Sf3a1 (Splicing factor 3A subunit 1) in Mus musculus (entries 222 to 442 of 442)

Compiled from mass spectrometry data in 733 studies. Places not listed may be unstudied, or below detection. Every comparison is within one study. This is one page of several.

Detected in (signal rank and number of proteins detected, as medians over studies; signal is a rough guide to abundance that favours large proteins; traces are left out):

• thalamus | rank 1800 of 8800 (1 study)
• pericytes | rank 1400 of 5000 (1 study)
• AML12 cells | rank 1300 of 4100 (3 studies, 430 to 1500)
• hepatocellular carcinoma tumor | rank 660 of 1100 (1 study)
• cecal submucosal edema | rank 910 of 2100 (1 study)
• cancer-associated fibroblasts | rank 1500 of 5500 (1 study)
• lung | rank 1500 of 5400 (20 studies, middle half 870 to 1800)
• cochlea | rank 720 of 1300 (1 study)
• heart left ventricle | rank 1400 of 4600 (4 studies, 840 to 2400)
• colon | rank 1200 of 3400 (11 studies, middle half 1100 to 1300)
• sublingual gland | rank 1300 of 3900 (1 study)
• brainstem | rank 1500 of 5000 (2 studies, 1200 to 1700)
• skin | rank 1100 of 2700 (3 studies, 790 to 1100)
• heart | rank 1400 of 4600 (18 studies, middle half 970 to 1800)
• liver | rank 1500 of 5100 (75 studies, middle half 1200 to 2000)
• Hoxb8-derived neutrophils | rank 1300 of 3900 (1 study)
• sciatic nerve | rank 1500 of 5500 (6 studies, 810 to 2700)
• brain endothelial cells | rank 1400 of 4300 (5 studies, 980 to 1900)
• thoracic aorta | rank 1900 of 7900 (1 study)
• Hoxb8-derived macrophages | rank 1500 of 5100 (2 studies, 1400 to 1700)
• morula | rank 1200 of 3300 (3 studies, 860 to 1600)
• brain | rank 1600 of 5800 (35 studies, middle half 1300 to 2300)
• pulmonary artery smooth muscle cells | rank 1000 of 2200 (1 study)
• kidney tubules | rank 1700 of 6100 (2 studies, 1400 to 2000)
• C2C12 myoblasts | rank 920 of 1700 (1 study)
• primary neurons | rank 2100 of 9200 (1 study)
• tendon | rank 1200 of 3000 (2 studies, 1100 to 1400)
• subcutaneous white adipose tissue | rank 1800 of 6100 (3 studies, 1700 to 3000)
• MII oocytes | rank 1700 of 5200 (2 studies, 1500 to 1800)
• late 1-cell embryo | rank 1700 of 5200 (2 studies, 1600 to 1700)
• dorsal root ganglion | rank 2100 of 7900 (3 studies, 490 to 2900)
• calvarial osteoblasts | rank 1600 of 4800 (1 study)
• gonadal adipose tissue | rank 1900 of 6400 (1 study)
• hippocampal neurons | rank 2000 of 7300 (2 studies)
• bone marrow-derived dendritic cells | rank 1300 of 2900 (2 studies, 900 to 1600)
• granulosa cells | rank 1300 of 3200 (1 study)
• submandibular gland | rank 1500 of 3900 (1 study)
• cerebral cortex | rank 1600 of 4800 (14 studies, middle half 1100 to 2500)
• monocytic MDSCs | rank 1000 of 1900 (1 study)
• late 2-cell embryo | rank 1700 of 5200 (2 studies, 1600 to 1800)
• C2C12 myotubes | rank 1500 of 3700 (4 studies, 730 to 2300)
• muscle-tendon junction | rank 1400 of 3400 (1 study)
• 8-cell embryo | rank 1500 of 3900 (2 studies, 1400 to 1600)
• primary hepatocytes | rank 1700 of 4900 (2 studies, 1100 to 2300)
• cortico-hippocampal neurons | rank 1500 of 3800 (1 study)
• type II pneumocytes | rank 1000 of 1600 (1 study)
• cardiomyocytes | rank 1900 of 5800 (2 studies, 1400 to 2400)
• cerebellum | rank 1700 of 4500 (10 studies, middle half 910 to 1900)
• pancreas | rank 2200 of 7400 (2 studies, 2000 to 2300)
• olfactory bulb | rank 1500 of 3600 (3 studies, 870 to 2200)
• muscle | rank 1500 of 3500 (2 studies, 1200 to 1900)
• epididymal white adipose tissue | rank 1900 of 5500 (4 studies, 1400 to 2400)
• skeletal muscle | rank 1600 of 3800 (7 studies, 1200 to 2000)
• colonic mucus | rank 1000 of 1500 (1 study)
• GT1-7 cells | rank 1600 of 3700 (1 study)
• full-grown oocytes | rank 1700 of 3800 (2 studies)
• hippocampus | rank 2000 of 4900 (27 studies, middle half 1500 to 2700)
• gonadal white adipocytes | rank 2500 of 7600 (1 study)
• adipose tissue | rank 2300 of 6500 (1 study)
• brown adipose tissue | rank 2100 of 5300 (6 studies, 750 to 3400)
• ear dermis | rank 1300 of 2000 (1 study)
• subcutaneous adipose tissue | rank 2700 of 8700 (1 study)
• visceral adipose tissue | rank 2300 of 6300 (2 studies, 2100 to 2600)
• striatum | rank 2200 of 5700 (7 studies, 1200 to 3400)
• aorta | rank 2000 of 4600 (2 studies, 1900 to 2200)
• 3T3-L1 adipocytes | rank 1700 of 3000 (1 study)
• bone marrow-derived dendritic cells (Mus musculus with Murine coronavirus) | rank 1600 of 2600 (1 study)
• frontal cortex | rank 2300 of 5400 (2 studies, 1900 to 2700)
• midbrain | rank 2200 of 5100 (1 study)
• prostate | rank 1800 of 3100 (2 studies, 1700 to 1800)
• mixed forebrain culture | rank 1800 of 3300 (1 study)
• 1-cell embryo | rank 1600 of 2500 (1 study)
• left atrium | rank 2400 of 5300 (2 studies, 2100 to 2700)
• oocytes | rank 2000 of 3700 (3 studies, 1300 to 2200)
• heart infarct border zone | rank 1800 of 2900 (1 study)
• cortex | rank 2400 of 5400 (2 studies, 2300 to 2600)
• hypothalamus | rank 2600 of 6200 (6 studies, 1800 to 3900)
• right atrium | rank 2500 of 5500 (2 studies, 2200 to 2800)
• circle of Willis | rank 2100 of 4000 (1 study)
• liver-recruited macrophages | rank 2300 of 4600 (1 study)
• soleus muscle | rank 2400 of 4900 (4 studies, 1100 to 3400)
• sperm | rank 2400 of 4700 (2 studies, 2300 to 2500)
• left ventricle | rank 2500 of 4900 (4 studies, 2300 to 2700)
• right ventricle | rank 2600 of 4900 (3 studies, 2300 to 2700)
• corpus callosum | rank 2600 of 5100 (2 studies, 2300 to 2900)
• gastrocnemius muscle | rank 2200 of 3400 (3 studies, 870 to 3700)
• spinal cord | rank 2200 of 3400 (4 studies, 1700 to 3500)
• dentate gyrus | rank 2500 of 3800 (2 studies, 1900 to 3000)
• cultured hippocampal neurons | rank 2900 of 4400 (1 study)
• nucleus accumbens | rank 3300 of 5400 (1 study)
• mammary xenograft tumor (Homo sapiens with Mus musculus) | rank 5500 of 8300 (1 study)

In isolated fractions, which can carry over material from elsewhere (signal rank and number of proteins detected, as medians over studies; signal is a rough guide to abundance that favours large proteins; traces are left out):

• embryonic fibroblasts, chromatin gradient fraction 2 | rank 14 of 1900 (1 study)
• liver, nucleus | rank 42 of 2800 (1 study)
• forebrain excitatory neurons, nucleus | rank 61 of 2100 (1 study)
• brain, nucleus | rank 77 of 3100 (1 study)
• embryonic stem cells, nuclear extract | rank 89 of 3200 (2 studies, 70 to 110)
• liver, pericentric heterochromatin | rank 92 of 2100 (1 study)
• early differentiated embryonic stem cells, chromatin | rank 160 of 4200 (1 study)
• embryonic stem cells, nucleus | rank 220 of 4200 (3 studies, 160 to 430)
• pluripotent stem cells, chromatin | rank 260 of 5600 (1 study)
• epiblast stem cells, chromatin | rank 220 of 4000 (1 study)
• embryonic stem cells, chromatin | rank 220 of 3400 (6 studies, 160 to 420)
• embryonic stem cells, acid-extracted histones | rank 140 of 1200 (1 study)
• brain, pericentric heterochromatin | rank 230 of 2800 (1 study)
• pachytene/diplotene/diakinesis spermatocytes, chromatin | rank 190 of 2000 (1 study)
• C2C12 cells, nucleus | rank 340 of 5800 (1 study)
• MH-S cells, extracellular vesicles | rank 330 of 4300 (1 study)
• pancreas, soluble fraction | rank 410 of 4000 (1 study)
• splenic dendritic cells, plasma membrane | rank 260 of 1400 (1 study)
• SCLC cells, extracellular vesicles | rank 350 of 2300 (1 study)
• retina photoreceptor segments, photoreceptor segments | rank 420 of 3000 (1 study)
• embryonic stem cells, cytosol | rank 450 of 3300 (1 study)
• iKras PDAC cells, RNA-bound proteins (OOPS interface) | rank 380 of 2200 (1 study)
• prostate dorsolateral lobe, extracellular matrix | rank 300 of 1200 (1 study)
• testis, 80S ribosomes | rank 320 of 1400 (1 study)
• kidney, nuclear extract | rank 740 of 7200 (1 study)
• cortical cultures, culture medium | rank 440 of 2500 (1 study)
• tail tendon, soluble fraction | rank 450 of 2600 (1 study)
• retina outer nuclear layer, outer nuclear layer | rank 510 of 3200 (1 study)
• mesothelial cells, membranes | rank 710 of 6000 (1 study)
• liver, nuclear extract | rank 750 of 6500 (1 study)
• cortical cultures, culture medium (Mus musculus with Human alphaherpesvirus 1) | rank 470 of 2600 (1 study)
• primary hepatocytes, culture medium | rank 520 of 2900 (1 study)
• bone marrow, membranes | rank 910 of 8500 (1 study)
• bone marrow, cytoplasm | rank 840 of 7300 (1 study)
• hepatic stellate cells, membranes | rank 620 of 3900 (1 study)
• iKras PDAC cells, OOPS organic phase | rank 520 of 2600 (1 study)
• retina, membranes | rank 680 of 4200 (1 study)
• pancreatic cancer cells, culture medium | rank 550 of 2800 (1 study)
• MC38 cells, culture medium | rank 440 of 1800 (1 study)
• small intestinal epithelial cells, membranes | rank 850 of 6400 (1 study)
• leptotene/zygotene spermatocytes, chromatin | rank 440 of 1700 (1 study)
• stem cells, chromatin | rank 710 of 4300 (1 study)
• J774 macrophages, light membranes | rank 600 of 3100 (1 study)
• liver, post-nuclear supernatant | rank 700 of 3800 (1 study)
• embryonic stem cells, mitotic chromosomes | rank 720 of 3100 (1 study)
• astrocytes, culture medium | rank 820 of 3400 (1 study)
• brain microvessels, microvascular fragments | rank 1300 of 9100 (1 study)
• mesothelial cells, cytosol | rank 960 of 4200 (1 study)
• lung, nuclear extract | rank 1300 of 7400 (1 study)
• spinal cord, insoluble fraction | rank 980 of 3800 (1 study)
• cancer-associated fibroblasts, culture medium | rank 980 of 3400 (1 study)
• small intestinal epithelial cells, cytosol | rank 1200 of 4900 (1 study)
• lung, extracellular vesicles | rank 1100 of 3600 (1 study)
• cerebral cortex, synaptoneurosomes | rank 1700 of 8600 (1 study)
• brown adipose tissue, mitochondria | rank 1200 of 4300 (1 study)
• cortical neuron soma, soma | rank 1500 of 5800 (1 study)
• bone marrow neutrophils, neutrophil extracellular traps | rank 1400 of 4600 (1 study)
• heart, membranes | rank 1400 of 4900 (1 study)
• gonadal white adipocytes, culture medium | rank 1900 of 6900 (1 study)
• hippocampus, cytosol | rank 2200 of 7800 (1 study)
• cerebral cortex, cytosol | rank 2400 of 8200 (1 study)

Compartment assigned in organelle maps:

• nucleus | liver, RAW264.7 cells
• nucleus, non-chromatin | E14TG2a cells

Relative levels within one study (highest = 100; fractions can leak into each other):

• blastocyst 100, morula 33
• spleen 100, thymus 95, lung 17
• blastocyst 100, morula 44, 8-cell embryo 36, MII oocytes 32, down to late 2-cell embryo 25
• liver nucleus 100, brain nucleus 64, liver pericentric heterochromatin 54, brain pericentric heterochromatin 18
• microglia 100, cultured microglia 26, BV-2 cells 24
• small intestine 100, spleen 84, large intestine 81, liver 78, down to heart 39
• paw skin 100, dorsal spinal cord 62, sciatic nerve 52, dorsal root ganglion 44
• fractions of neural stem cells: nucleus 100, whole 24, cytosol 19
• cerebellum 100, olfactory bulb 77, frontal cortex 57, septum 55, down to striatum 49
• fractions of 4T1 cells: large extracellular vesicles 100, 2800 g pellet 84, small extracellular vesicles 62, blebbisomes 26, down to motile vesicles 13

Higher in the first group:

• secreted proteins in concentrated culture supernatant of mouse 9091 pancreatic cancer cells; trametinib plus nintedanib (3 days) vs untreated: 2.5x (n=3)
• secreted proteins in concentrated culture supernatant of mouse 9091 pancreatic cancer cells; trametinib plus nintedanib (7 days) vs untreated: 3.1x (n=3)
• blastocysts from C57BL/6J female x PWK/PhJ male mice, cultured in vitro from 8-cell embryos vs full-grown oocytes of C57BL/6J female mice; blastocyst vs full-grown oocyte: 11x (n=2)
• cochleae of male BALB/c mice vs cochleae of adult male BALB/c mice; neonatal vs normal-hearing adult: 2.8x (n=3)
• epididymal visceral white adipose tissue of mice; 8 weeks high-fat diet vs 8 weeks regular chow: 2.5x (n=5)
• epididymal visceral white adipose tissue of mice; 4 weeks high-fat diet then 4 weeks chow vs 8 weeks regular chow: 2.2x (n=5)
• gastrocnemius muscle of adult male mice; COX10 knockout vs wild type: 2.5x (n=3)
• kidney of adult mice; unilateral ureteral obstruction vs sham operation: 6.9x (n=5)
• liver of C57BL/6N-background mice; Apc/Smad4 intestinal cancer cachexia vs wild-type littermates, males: 1.3x (n=2)
• oocyte-like cells (mini-oocytes) induced in culture from mouse embryonic stem cells vs fully grown oocytes collected from ovaries of mice; 4F mini-oocytes (day 21) vs in vivo fully grown oocytes: 3.1x (n=3)
• oocyte-like cells (mini-oocytes) induced in culture from mouse embryonic stem cells vs fully grown oocytes collected from ovaries of mice; 8F mini-oocytes (day 21) vs in vivo fully grown oocytes: 2.3x (n=3)
• mouse oocytes and pre-implantation embryos, zona pellucida removed; morula vs 8-cell embryo: quantified only in Morula (n=2)
• primary hepatocytes isolated from liver of adult male C57BL/6NTac mice and 2D-cultured vs liver of adult male C57BL/6NTac mice; 24 h 2D culture of primary hepatocytes vs whole liver: 1.9x (n=8)
• sciatic nerve of 4-week-old male mice; spared nerve injury vs sham surgery, 14 days after: 1.6x (n=6)
• superior mesenteric artery of 14-week-old mice; smooth muscle-specific LRP1 knockout vs wild type: 2x (n=4)

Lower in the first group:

• brain of C57BL/6J mice; 4 weeks vs 1 week of age: 1.6x (n=9)
• neutrophils differentiated from mouse Hoxb8 cells for 4 days vs mouse Hoxb8 cell-derived progenitors, before differentiation; day 4 neutrophils vs day 0 progenitors, control cells: 1.7x (n=3)
• immortalized bone-marrow-derived macrophages from mice; Pam3CSK4 (100 ng/mL, 6 h) vs untreated: 1.8x (n=3)
• immortalized bone-marrow-derived macrophages from mice; transfected Kdo2-lipid A (1 ng/mL, 24 h) vs untreated: 1.9x (n=3)
• immortalized bone-marrow-derived macrophages from mice; Pam3CSK4 priming then transfected Kdo2-lipid A vs untreated: 2.1x (n=3)
• immortalized bone-marrow-derived macrophages from mice; Pam3CSK4 priming then transfected lipid IVa vs untreated: 2.1x (n=3)
• kidney of C57BL/6J mice; 4 weeks vs 1 week of age: 1.9x (n=10)
• cultured primary mouse mast cells; IgE and IL-4 vs untreated: 1.6x (n=4)
• cultured primary mouse mast cells; IL-4 and IL-33 vs untreated: 1.7x (n=4)
• cultured primary mouse mast cells; IgE, IL-4 and IL-33 vs untreated: 1.7x (n=4)
• oocytes isolated from mouse ovaries; postnatal day 5 vs day 2: 2.2x (n=6)
• oocytes isolated from mouse ovaries; postnatal day 15 vs day 10: 2x (n=6)

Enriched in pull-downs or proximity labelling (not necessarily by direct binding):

• alpha-TC1.6 mouse pancreatic alpha cells; SMNDC1 pull-down vs control pull-down: quantified only in SMNDC1 IP (n=2)
• beta-TC3 mouse pancreatic beta cells; SMNDC1 pull-down vs control pull-down: quantified only in SMNDC1 IP (n=2)
• anti-GFP pull-downs from mouse CAD cells; IRSp53-GFP pull-down vs GFP alone, both untreated: quantified only in IRSp53 untreated (n=5)
• anti-ID4 pull-downs from mouse Comma-Dβ mammary epithelial cells vs anti-IgG pull-downs from mouse Comma-Dβ mammary epithelial cells; ID4 pull-down vs IgG control: 2.3x (n=6)
• EU-RNA click-chemistry pull-downs from mouse embryonic stem cells; EU-labelled vs no-EU control, 0 h of NANOG degradation: 2x (n=3)
• anti-KLF5 and control IgG immunoprecipitations from mouse E14 embryonic stem cells; KLF5 antibody pull-down vs IgG control: 10x (n=3)
• immunoprecipitates from wild-type E16.5 foetal testes of mice; anti-TPR IP vs control rabbit serum IP: quantified only in TPR IP (n=3)
• ChIP pull-downs of crosslinked chromatin from mouse liver; TRF2 ChIP vs IgG ChIP: 2.8x (n=4)
• RIME antibody pull-downs from mouse Neuro-2a cells; anti-ARGLU1 pull-down vs IgG, both vehicle-treated: 3.2x (n=2)
• RIME antibody pull-downs from mouse Neuro-2a cells; anti-ARGLU1 pull-down vs IgG, both dexamethasone-treated: 5.2x (n=2)
• streptavidin pull-downs of biotinylated proteins from S-phase synchronized mouse NIH3T3 cells; MCM2-TurboID pull-down vs control: 9.3x (n=2)
• streptavidin pull-downs of biotinylated proteins from S-phase synchronized mouse NIH3T3 cells; POLE3-TurboID pull-down vs control: 9.2x (n=2)
• anti-EED pull-downs from mouse trophoblast stem cells; EED pull-down from wild-type vs Eed knockout cells: 2.1x (n=3)

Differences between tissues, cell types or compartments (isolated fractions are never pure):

• extracellular vesicles from mouse 4T1 breast cancer cells; MoVes vs small EVs: 4.4x lower (n=3)
• extracellular vesicles from mouse 4T1 breast cancer cells; MoVes vs large EVs: 9.1x lower (n=3)
• Mus musculus; brain capillary fraction vs whole brain lysate: 2.2x higher (n=4)
• Mus musculus; isolated brain endothelial cells vs full brain tissue: 4.2x higher (n=4)
• Mus musculus; cerebellum vs frontal cortex: 1.7x higher (n=8)
• Mus musculus; dentate gyrus granule cells vs CA pyramidal cells: 2.3x higher (n=2)
• Mus musculus; distal vs proximal colon epithelium: 1.5x lower (n=4)
• fractions of E14 mouse embryonic stem cells; nuclear extract vs cytosolic fraction: 3.4x higher (n=2)
• Mus musculus nuclear extract; lung vs liver, ZT7: 2.3x lower (n=3)
• mouse neural stem cells; nucleus vs whole cell input: 4.2x higher (n=4)
• mouse neural stem cells; nucleus vs cytosol: 5x higher (n=4)
• Mus musculus T-cell blasts; TIS vs parental cell lysate: 10x lower (n=3)
• Mus musculus T-cell blasts; exosomes vs parental cell lysate: 2.7x lower (n=3)
• Mus musculus T-cell blasts; exosomes vs parental cell lysate: 4.2x lower (n=3)

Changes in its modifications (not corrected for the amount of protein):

• S329 phosphorylation (Q8K4Z5): mouse Hepa 1-6 hepatoma cells; 11,12-EET vs DMSO vehicle, 5 min: 1.6x higher (n=4)
• S449 phosphorylation (Q8K4Z5): quiescent primary lung fibroblasts from mice, grown to confluence in culture; 32 °C vs 37 °C, both in 350 mOsm/l medium: 1.5x lower (n=2)
• S451 phosphorylation (Q15459): Erk1-knockout, Erk2-null mouse embryonic stem cells expressing analogue-sensitive Erk2 Q103A and inducible cRAF-ErT2; 4OHT induction of cRAF-ErT2 (2 h) vs non-induced, both with DMSO: 1.4x lower (n=3)